Title: mioC (MioC protein), Pseudomonas putida

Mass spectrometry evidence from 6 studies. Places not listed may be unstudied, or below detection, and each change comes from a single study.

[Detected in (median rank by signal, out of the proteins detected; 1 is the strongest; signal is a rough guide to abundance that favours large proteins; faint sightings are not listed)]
* cultured cells [rank 1000 of 1900 (5 studies, 970 to 1100)]

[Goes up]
* Pseudomonas putida KT2440 strain HGL0500 cultured in M9 glucose medium | isoprenol vs no isoprenol | 2.1x (n=3)
* Pseudomonas putida KT2440 strain HGL0638 cultured in M9 glucose medium | isoprenol vs no isoprenol | 1.9x (n=3)
* Pseudomonas putida KT2440 strain HGL0640 cultured in M9 glucose medium | isoprenol vs no isoprenol | 3.1x (n=3)
* Pseudomonas putida KT2440 wild-type cells carrying plasmid pTE518 | 2 g/L isoprenol vs glucose | quantified only in 2 g/L isoprenol (n=2)

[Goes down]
* Pseudomonas putida KT2440 wild-type strain cultures | acetate vs glucose as carbon source | 2.2x (n=3)